PRKAA2 Equus caballus protein kinase, AMP-activated, alpha 2 catalytic subunit (PRKAA2), mRNA., Equus caballus

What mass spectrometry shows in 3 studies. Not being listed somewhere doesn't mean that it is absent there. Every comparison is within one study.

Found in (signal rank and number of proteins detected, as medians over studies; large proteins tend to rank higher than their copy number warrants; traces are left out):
  right ventricle; no. 650 of 4600 (1 study)
  right atrium; no. 1000 of 3900 (2 studies, 560 to 1500)
  left ventricle; no. 1100 of 3600 (2 studies, 680 to 1500)
  left atrium; no. 1300 of 3100 (3 studies, 650 to 1300)